Title: Cyp3a18, Cytochrome P450 3A18 in Rattus norvegicus

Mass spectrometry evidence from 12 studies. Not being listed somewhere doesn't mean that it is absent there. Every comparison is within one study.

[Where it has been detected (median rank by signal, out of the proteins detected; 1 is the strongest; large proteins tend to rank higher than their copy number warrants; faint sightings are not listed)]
- liver: rank 570 of 3300 (11 studies, middle half 500 to 800)

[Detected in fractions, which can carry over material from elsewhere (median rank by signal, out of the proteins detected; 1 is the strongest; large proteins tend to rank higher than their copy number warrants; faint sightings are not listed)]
- liver, microsomes: rank 250 of 5400 (1 study)

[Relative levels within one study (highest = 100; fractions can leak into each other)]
- liver 100

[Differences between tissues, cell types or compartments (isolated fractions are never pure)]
- brain vs liver [Rattus norvegicus]: quantified only in liver (n=3)
- kidney vs liver [Rattus norvegicus]: quantified only in liver (n=3)
- liver vs brain [Rattus norvegicus]: quantified only in liver (n=8, technical repeats)
- testis vs liver [Rattus norvegicus]: quantified only in liver (n=3)